Danio rerio Novel protein similar to vertebrate regulator of G-protein signalling family (si:ch211-152p11.4)

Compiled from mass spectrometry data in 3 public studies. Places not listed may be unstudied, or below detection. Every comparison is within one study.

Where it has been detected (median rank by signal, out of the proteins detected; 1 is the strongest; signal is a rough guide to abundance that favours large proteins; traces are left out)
• sperm  rank 2000 of 4700 (1 study)
• larval trunk  rank 3600 of 6800 (1 study)
• larva  rank 3500 of 6000 (1 study)